== Mus musculus C1qtnf2, Complement C1q tumor necrosis factor-related protein 2 ==

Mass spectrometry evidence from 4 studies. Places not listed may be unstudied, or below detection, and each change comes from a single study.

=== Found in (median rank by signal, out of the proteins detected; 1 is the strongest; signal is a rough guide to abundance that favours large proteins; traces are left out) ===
* aorta: #2400 of 4800 (1 study)
* thoracic aorta: #4500 of 7900 (1 study)
* lung: #4400 of 7400 (2 studies, 2900 to 5800)